RCA1 – Ribulose bisphosphate carboxylase/oxygenase activase, chloroplastic, Zea mays

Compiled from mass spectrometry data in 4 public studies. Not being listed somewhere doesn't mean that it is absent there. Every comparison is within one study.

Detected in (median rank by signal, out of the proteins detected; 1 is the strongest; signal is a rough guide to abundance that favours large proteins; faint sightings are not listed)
  leaf (Zea mays with Bipolaris maydis): no. 140 of 680 (1 study)
  leaf: no. 290 of 1400 (2 studies, 28 to 560)

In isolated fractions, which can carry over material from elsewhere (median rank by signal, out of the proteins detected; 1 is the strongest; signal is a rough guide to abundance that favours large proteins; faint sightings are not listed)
  leaf, depleted of abundant proteins: no. 15 of 2100 (1 study)

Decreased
  RuBisCO-depleted leaf extracts of maize inbred B73; drought (10 days) vs well-watered, in inbred B73: 3.5x (n=3)
  leaves of popcorn maize seedlings of the osmotic-tolerant inbred line 1824-2; PEG osmotic stress vs control in tolerant line: 8.5x (n=3)
  leaves of popcorn maize seedlings of the osmotic-sensitive inbred line 1877-3; PEG osmotic stress vs control in sensitive line: 24x (n=3)